**CG5412 Esterase CG5412, Drosophila melanogaster**

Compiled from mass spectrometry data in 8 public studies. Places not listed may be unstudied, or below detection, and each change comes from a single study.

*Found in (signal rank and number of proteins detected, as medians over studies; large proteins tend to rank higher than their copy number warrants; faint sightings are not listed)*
  S2R+ cells | rank 1800 of 4200 (1 study)
  preblastoderm embryo extract | rank 1400 of 2500 (1 study)
  larva | rank 2300 of 5100 (2 studies, 1700 to 2900)
  head | rank 3300 of 5800 (2 studies, 3000 to 3500)
  prepupa | rank 3600 of 6900 (1 study)
  testis | rank 3900 of 5700 (1 study)

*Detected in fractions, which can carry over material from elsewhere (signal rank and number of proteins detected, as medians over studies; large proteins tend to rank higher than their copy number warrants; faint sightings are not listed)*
  L2-4 cells, soluble nuclear extract | rank 800 of 3800 (1 study)
  L2-4 cells, chromatin | rank 780 of 3400 (1 study)